yxxD Immunity protein YxxD, Bacillus subtilis [P40737]

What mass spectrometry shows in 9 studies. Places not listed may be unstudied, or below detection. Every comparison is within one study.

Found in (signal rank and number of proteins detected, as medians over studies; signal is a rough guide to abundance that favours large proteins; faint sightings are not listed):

spores and germinating cells [#340 of 1500 (1 study)]
pellicle biofilm [#720 of 2500 (1 study)]
cultured cells [#860 of 1700 (7 studies, 310 to 1200)]

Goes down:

75 g/L surfactin (10 min) vs untreated, in Bacillus subtilis strain 168 (KM0) cells grown in mineral salt medium: quantified only in untreated (n=3)